## Chlorocebus sabaeus Protein kinase C delta type (PRKCD) [A0A0D9RKU2]

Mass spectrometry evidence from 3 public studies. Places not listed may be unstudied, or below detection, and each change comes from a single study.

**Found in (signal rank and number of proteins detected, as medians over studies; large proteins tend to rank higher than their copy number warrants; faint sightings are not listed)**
- Vero E6 cells (Chlorocebus sabaeus with Severe acute respiratory syndrome coronavirus 2); #2700 of 5200 (2 studies, 2000 to 3400)
- Vero E6 cells; #3000 of 5100 (2 studies, 2300 to 3700)
- COS-7 cells; #4100 of 7900 (1 study)